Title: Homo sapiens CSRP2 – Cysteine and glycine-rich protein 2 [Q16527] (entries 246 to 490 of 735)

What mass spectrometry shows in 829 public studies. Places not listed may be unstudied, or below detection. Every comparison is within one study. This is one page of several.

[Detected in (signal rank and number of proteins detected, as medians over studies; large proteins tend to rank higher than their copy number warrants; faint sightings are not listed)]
cortical organoids | rank 1900 of 4900 (4 studies, 1100 to 2900)
iPSC-derived endothelial cells | rank 2300 of 6700 (1 study)
cervical squamous cell carcinoma cells | rank 2200 of 6300 (1 study)
293T cells | rank 2100 of 5400 (2 studies, 2000 to 2100)
MelJuSo cells | rank 2300 of 6700 (1 study)
HAP1 cells | rank 2400 of 7000 (12 studies, middle half 1900 to 2800)
breast | rank 2300 of 6600 (2 studies, 1300 to 3300)
HMC3 cells | rank 2600 of 8100 (2 studies, 1900 to 3200)
colorectal tumor | rank 1800 of 4000 (5 studies, 1500 to 3600)
RH36 cells | rank 1900 of 4300 (1 study)
hTERT-BJ-5ta fibroblasts | rank 1400 of 2300 (1 study)
GSC456 glioblastoma stem cells | rank 2400 of 7000 (1 study)
fibroblasts (Homo sapiens with human cytomegalovirus) | rank 2300 of 6600 (1 study)
Caco-2 cells (Homo sapiens with Severe acute respiratory syndrome coronavirus 2) | rank 2100 of 5200 (3 studies, 1800 to 3600)
thyroid | rank 1300 of 1900 (1 study)
olfactory neuroepithelial cells | rank 1600 of 2900 (1 study)
keratinocytes | rank 1900 of 4100 (6 studies, 800 to 2100)
NCI-H660 cells | rank 2900 of 9500 (1 study)
HEK293T cells (Homo sapiens with Severe acute respiratory syndrome coronavirus 2) | rank 2200 of 5200 (1 study)
pancreatic stroma | rank 2200 of 5300 (1 study)
diffuse intrinsic pontine glioma cells | rank 1500 of 2600 (1 study)
visceral adipose tissue | rank 1300 of 2000 (2 studies, 1100 to 1600)
KYSE-270 cells | rank 2700 of 8300 (1 study)
adrenal gland | rank 2500 of 6900 (2 studies)
HEK293A cells | rank 2000 of 4400 (1 study)
iPSC-derived neurons | rank 2200 of 5600 (4 studies, 900 to 3100)
testis | rank 2300 of 5700 (1 study)
Caki-2 cells | rank 1700 of 3300 (1 study)
HUVEC-CS cells | rank 2400 of 5900 (1 study)
DKFZ-BT66 cells | rank 2300 of 5700 (1 study)
ventricular zone | rank 1600 of 2600 (1 study)
trophoblast stem cells | rank 2200 of 5200 (2 studies, 2200 to 2300)
MO3.13 cells | rank 1400 of 2000 (3 studies, 910 to 1500)
hippocampus | rank 2000 of 4100 (2 studies, 1800 to 2200)
osteoblasts | rank 2600 of 7100 (1 study)
A431 cells | rank 2800 of 7900 (3 studies, 1900 to 3300)
ReN-derived astrocytes | rank 1500 of 2300 (1 study)
2102Ep cells | rank 1800 of 3200 (1 study)
HFFF2 cells (Homo sapiens with Human betaherpesvirus 5) | rank 2600 of 6800 (1 study)
anus | rank 1600 of 2600 (1 study)
colon mucosa | rank 1900 of 3700 (4 studies, 1700 to 2600)
brain | rank 2200 of 5100 (3 studies, 2200 to 2900)
breast cell lines | rank 1500 of 2300 (1 study)
A375 cells | rank 2500 of 6200 (10 studies, middle half 2300 to 2700)
22Rv1 cells | rank 2300 of 5100 (4 studies, 1500 to 3800)
SK-OV-3 cells | rank 2200 of 4800 (3 studies, 1400 to 2600)
HK-2 cells | rank 2200 of 4600 (2 studies, 2100 to 2300)
LM3 cells | rank 2300 of 5300 (1 study)
stem cell-derived cerebral organoids | rank 2400 of 5600 (1 study)
HaCaT cells | rank 3000 of 8400 (3 studies, 1600 to 3300)
HFFF-TERT fibroblasts (Homo sapiens with Human betaherpesvirus 5) | rank 2700 of 7000 (2 studies, 2600 to 2800)
SUM159PT cells | rank 2600 of 6400 (3 studies, 1000 to 3200)
A-498 cells | rank 2800 of 7400 (1 study)
ovary | rank 2000 of 3600 (2 studies, 1100 to 2800)
RD cells (Homo sapiens with Enterovirus A71) | rank 1700 of 2600 (1 study)
left atrium | rank 2400 of 5300 (1 study)
EA.hy926 cells | rank 2900 of 7900 (2 studies, 2500 to 3300)
ovarian carcinoma | rank 2200 of 4400 (1 study)
uterine fluid | rank 1600 of 2400 (1 study)
pluripotent stem cells | rank 2500 of 5600 (1 study)
2-cell embryo | rank 2600 of 6100 (1 study)
TIG-3 cells | rank 2700 of 6700 (1 study)
Ewing sarcoma xenograft tumors (Homo sapiens with Mus musculus) | rank 2500 of 5600 (1 study)
dorsolateral prefrontal cortex | rank 1800 of 2800 (1 study)
A549 cells (Homo sapiens with Severe acute respiratory syndrome coronavirus 2) | rank 2600 of 6000 (2 studies, 2500 to 2700)
DKFZ-BT40 cells | rank 2600 of 5600 (1 study)
A549 cells | rank 2900 of 7200 (15 studies, middle half 2700 to 3900)
PC-3 cells | rank 2800 of 6600 (8 studies, middle half 2300 to 3000)
RS4;11 cells | rank 2600 of 5800 (1 study)
left ventricle myocardium | rank 1800 of 2800 (1 study)
A549-hACE2 cells (Homo sapiens with Severe acute respiratory syndrome coronavirus 2) | rank 2800 of 6700 (1 study)
Ishikawa cells | rank 2500 of 5400 (2 studies, 1500 to 3500)
RPE1 cells | rank 2500 of 5100 (2 studies, 2000 to 3000)
MDA-MB-231 cells | rank 2500 of 5000 (22 studies, middle half 2100 to 3200)
LM2 cells | rank 3000 of 7400 (1 study)
hESC-derived organoids | rank 3000 of 7200 (1 study)
SCC-25 cells | rank 2000 of 3300 (1 study)
A549-hACE2 cells | rank 2900 of 6700 (1 study)
NCH82 cells | rank 1800 of 2600 (1 study)
HUVEC | rank 3200 of 8500 (3 studies, 1200 to 4300)
BT-549 cells | rank 2700 of 5900 (4 studies, 1900 to 4500)
organotypic epidermis | rank 2900 of 6700 (1 study)
interventricular septum | rank 2600 of 5400 (1 study)
iPSC-derived dopaminergic neurons | rank 3400 of 8800 (1 study)
A549 cells (Homo sapiens with Influenza A virus) | rank 3000 of 7100 (4 studies, 2500 to 3500)
ileum | rank 2100 of 3500 (1 study)
left ventricle | rank 2800 of 6200 (3 studies, 2200 to 3600)
MFM223 and MDA-MB-231 cells | rank 3000 of 6900 (1 study)
BJ-5ta cells | rank 2900 of 6400 (1 study)
endometrium | rank 2300 of 4000 (1 study)
pancreas | rank 2400 of 4500 (4 studies, 1700 to 3700)
urinary bladder | rank 2500 of 4600 (1 study)
H1299 cells | rank 3100 of 7300 (3 studies, 2800 to 3200)
iPSC-derived podocytes | rank 2200 of 3400 (1 study)
WM239A cells | rank 3100 of 7200 (1 study)
iPSC-derived macrophages | rank 3500 of 9100 (1 study)
hepatocyte spheroids | rank 2200 of 3700 (1 study)
HSMM-C3 cells | rank 2400 of 4100 (1 study)
NCI-H1975 cells | rank 3400 of 7900 (1 study)
muscle-tendon tissue | rank 2100 of 3000 (1 study)
Caki-1 cells | rank 2200 of 3400 (1 study)
medulloblastoma tumor | rank 3400 of 8300 (1 study)
dermal lymphatic endothelial cells | rank 2600 of 4600 (1 study)
HBEC3-KT cells | rank 2600 of 4600 (1 study)
OVSAHO cells | rank 2700 of 5000 (1 study)
OV81.2 cells | rank 3300 of 7200 (1 study)
pancreatic tumor epithelium | rank 2200 of 3200 (1 study)
skin tumor | rank 3100 of 6500 (1 study)
Hs 578T cells | rank 2900 of 5600 (2 studies, 2800 to 3100)
SCC13 cells | rank 2600 of 4400 (1 study)
OKF6/TERT1 cells | rank 2500 of 4100 (1 study)
HGEK-16 gingival keratinocytes (Homo sapiens with Aggregatibacter actinomycetemcomitans) | rank 2300 of 3300 (1 study)
medulloblastoma | rank 3500 of 7700 (2 studies, 3400 to 3500)
urothelial cells | rank 3400 of 7500 (1 study)
proximal tubular epithelial cells | rank 3200 of 6400 (1 study)
bone marrow mesenchymal progenitor cells | rank 2300 of 3500 (1 study)
heart | rank 2600 of 4300 (2 studies, 2600 to 2700)
cerebral cortex | rank 3100 of 6200 (2 studies, 2900 to 3400)
OVCAR-8 cells | rank 3200 of 6300 (2 studies)
HT-29 cells | rank 3500 of 7500 (1 study)
HCT116 cells | rank 3100 of 5900 (24 studies, middle half 2300 to 3900)
H4 neuroglioma cells | rank 2400 of 3500 (1 study)
PeTa cells | rank 2500 of 3700 (1 study)
SCaBER cells | rank 3000 of 5400 (1 study)
right atrium | rank 3000 of 5200 (2 studies, 2600 to 3400)
SK-MEL-239 cells | rank 2800 of 4700 (1 study)
retinal pigment epithelium | rank 3500 of 7100 (1 study)
aortic smooth muscle cells | rank 3000 of 5300 (1 study)
neuroblastoma cells | rank 2600 of 3800 (1 study)
A549 cells (Homo sapiens with Influenza B virus) | rank 3100 of 5300 (1 study)
Caco-2 cells | rank 3600 of 7400 (1 study)
renal proximal tubular epithelial cells (Homo sapiens with BK polyomavirus) | rank 3600 of 7500 (1 study)
bladder cancer cell lines | rank 2900 of 4900 (1 study)
KM12 cells | rank 3500 of 6700 (1 study)
K029A cells | rank 3500 of 6600 (1 study)
lung adenocarcinoma cells | rank 3600 of 7100 (2 studies, 3000 to 4200)
liver spheroids | rank 3300 of 5900 (1 study)
renal proximal tubular epithelial cells | rank 3700 of 7500 (1 study)
urothelial cells (Homo sapiens with BK polyomavirus) | rank 3700 of 7500 (1 study)
N/TERT keratinocytes | rank 2900 of 4700 (1 study)
MCF10A cells | rank 3900 of 8400 (2 studies, 3300 to 4500)
liver | rank 3100 of 5100 (9 studies, middle half 2300 to 3300)
brainstem | rank 2700 of 4000 (1 study)
white matter | rank 3100 of 5200 (2 studies, 2000 to 4200)
MKL-1 cells (Homo sapiens with Merkel cell polyomavirus) | rank 2700 of 3900 (1 study)
prostate cancer cells | rank 4000 of 8400 (2 studies, 3300 to 4700)
GAMG cells | rank 3700 of 7400 (1 study)
endothelial colony forming cells | rank 4000 of 8300 (1 study)
hippocampal graft (Homo sapiens with Mus musculus) | rank 3800 of 7600 (1 study)
A549-ACE2 cells (Homo sapiens with Severe acute respiratory syndrome coronavirus 2) | rank 3300 of 5700 (3 studies, 2200 to 3500)
thyroid gland | rank 2800 of 4100 (2 studies, 2700 to 3000)
myocardium | rank 3400 of 6000 (1 study)
colon cancer cells | rank 3500 of 6100 (1 study)
primary hepatocytes | rank 3300 of 5400 (2 studies, 3000 to 3600)
melanoma | rank 3900 of 7300 (3 studies, 2400 to 4300)
NB1 cells | rank 4100 of 8300 (2 studies, 3300 to 5000)
naive pluripotent stem cells | rank 3000 of 4300 (1 study)
A549-ACE2 cells (Homo sapiens with Severe acute respiratory syndrome-related coronavirus) | rank 3500 of 5700 (1 study)
SW1990 cells | rank 3800 of 7000 (1 study)
gingival fibroblasts (Homo sapiens with Human alphaherpesvirus 1) | rank 3300 of 5200 (1 study)
soleus muscle | rank 3500 of 5800 (1 study)
SK-N-BE(2) cells | rank 3700 of 6600 (2 studies, 3300 to 4200)
Huh7 cells (Homo sapiens with SARS coronavirus) | rank 3700 of 6500 (1 study)
stem cell-derived islets | rank 3200 of 4700 (1 study)
cholangiocytes | rank 4000 of 7500 (1 study)
umbilical vein endothelial cells | rank 3500 of 5600 (2 studies)
PEO1 cells | rank 3700 of 6300 (1 study)
143B cells | rank 3200 of 4500 (1 study)
pancreatic islets | rank 3600 of 5800 (2 studies, 2700 to 4400)
A549-ACE2 cells | rank 3600 of 5700 (3 studies, 2100 to 3600)
ES-2 cells | rank 3300 of 4800 (1 study)
RKO cells | rank 4000 of 7100 (4 studies, 2500 to 4400)
HepG2 cells | rank 3800 of 6500 (4 studies, 1800 to 5700)
cancer cell lines | rank 4100 of 7300 (1 study)
NCI-H2030 cells | rank 3600 of 5600 (2 studies, 2900 to 4300)
OECM-1 cells | rank 3900 of 6700 (1 study)
SK-N-BE(2) cells (Homo sapiens with Human alphaherpesvirus 3) | rank 3600 of 5600 (1 study)
liver endothelial cells | rank 4400 of 8400 (1 study)
NALM-6 cells | rank 4400 of 8100 (1 study)
exocrine pancreas | rank 4000 of 6700 (1 study)
jejunal mucosa | rank 3900 of 6400 (1 study)
A375R cells | rank 3700 of 5600 (1 study)
Calu-3 cells (Homo sapiens with Severe acute respiratory syndrome coronavirus 2) | rank 4200 of 7400 (1 study)
SK-MEL-28 cells | rank 5200 of 11000 (1 study)
Huh7 cells (Homo sapiens with MERS coronavirus) | rank 4100 of 6900 (1 study)
DLD-1 cells | rank 4700 of 8900 (3 studies, 1500 to 4800)
placenta barrier model | rank 4200 of 7000 (1 study)
KM12SM cells | rank 4100 of 6700 (1 study)
BLM cells | rank 4400 of 7700 (1 study)
monocyte-derived macrophages | rank 3800 of 5800 (1 study)
Calu-3 cells | rank 4400 of 7400 (1 study)
A549 cells (Homo sapiens with Human adenovirus C serotype 5) | rank 3800 of 5600 (1 study)
MCF7 cells | rank 4800 of 8900 (1 study)
A2780 cells | rank 4500 of 7600 (2 studies)
HT-1080 cells | rank 4700 of 8200 (3 studies, 2500 to 5400)
giant cell tumor of bone cells | rank 4400 of 7000 (1 study)
iPSC-derived retinal pigment epithelium | rank 4600 of 7600 (1 study)
fibroblasts (Homo sapiens with Human betaherpesvirus 5) | rank 4400 of 6900 (1 study)
NCI-H292 cells | rank 4100 of 6000 (1 study)
germinal vesicle oocytes | rank 4200 of 6000 (1 study)
SK-MEL-2 cells | rank 4500 of 6600 (1 study)
transplanted colon organoids | rank 4600 of 6700 (1 study)
PANC-1 cells | rank 4900 of 7600 (2 studies, 4600 to 5300)
MAST109 cells | rank 5300 of 8700 (1 study)
Ewing sarcoma cells | rank 5000 of 7300 (1 study)
MEL202 R625G-DEG cells | rank 5200 of 7900 (1 study)
H441 cells | rank 5200 of 7600 (1 study)
KCNR cells | rank 5600 of 8700 (1 study)
MDA-MB-468 cells | rank 5900 of 8800 (2 studies, 4600 to 7200)

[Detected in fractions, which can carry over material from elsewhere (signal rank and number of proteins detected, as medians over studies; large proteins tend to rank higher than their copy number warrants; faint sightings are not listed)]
aorta, heparin cation exchange peak | rank 110 of 1900 (1 study)
aorta, anion exchange late peak | rank 140 of 1200 (1 study)
aorta, anion exchange early peak | rank 160 of 1200 (1 study)
aorta, whole extract | rank 170 of 1200 (1 study)
iPSC-derived astrocytes, extracellular vesicles | rank 330 of 3600 (1 study)
IMR-90 cells, soluble fraction | rank 470 of 7100 (1 study)
DOK cells, migrasomes | rank 270 of 2300 (1 study)
Man-13 embryonic stem cells, culture medium | rank 310 of 2300 (1 study)
ARPE-19 cells, early endosomes | rank 350 of 2600 (1 study)
iPSC-derived astrocytes, extracellular vesicles (Homo sapiens with JC polyomavirus) | rank 430 of 3600 (1 study)
IMR-90 cells, insoluble fraction | rank 700 of 7300 (1 study)
U2OS cells, microtubule-enriched residue | rank 490 of 2800 (1 study)
SH-SY5Y cells, plasma membrane | rank 640 of 4600 (1 study)
neuroblastoma xenograft, plasma membrane | rank 650 of 4400 (1 study)
iPSC-derived motor neurons, synaptosomes | rank 650 of 3300 (1 study)
myotubes, culture medium | rank 600 of 2500 (1 study)
HEK293F cells, nucleus | rank 920 of 5100 (1 study)
foreskin fibroblasts, cytoplasm | rank 1000 of 5900 (1 study)
kidney organoids, cellular fraction | rank 860 of 4100 (1 study)
A549 cells, early endosomes (Homo sapiens with Influenza A virus) | rank 1200 of 7400 (1 study)
MDA-MB-231 cells, nucleus | rank 940 of 4600 (1 study)
HEK293F cells, microsomes | rank 850 of 3500 (1 study)
iPSC-derived cardiac fibroblast matrix, decellularized extracellular matrix | rank 1200 of 5700 (1 study)
HEK293 cells, nucleoplasm | rank 980 of 4000 (1 study)
HEK293F cells, cytoplasm | rank 1200 of 5700 (1 study)
HEK293 cells, mitochondria | rank 1200 of 5600 (4 studies, 750 to 1900)
BEAS-2B cells, nucleus | rank 1000 of 3600 (1 study)
glioblastoma cells, mitochondria-associated membranes | rank 1500 of 7500 (1 study)
NGP cells, plasma membrane | rank 1300 of 5500 (1 study)
NLF cells, plasma membrane | rank 1200 of 4300 (1 study)
retina, lysis buffer extract | rank 1200 of 4400 (1 study)
fibroblasts, nucleus | rank 1600 of 6600 (1 study)
fibroblasts, nucleus (Homo sapiens with Murine respirovirus) | rank 1700 of 6600 (1 study)
NB-EBC1 cells, plasma membrane | rank 1500 of 5000 (1 study)
engineered vascular tissue, ECM-enriched extract (guanidine) | rank 2300 of 7800 (1 study)

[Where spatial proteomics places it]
cytoplasm (UniProt gives nucleus) | MRC-5 cells, fibroblasts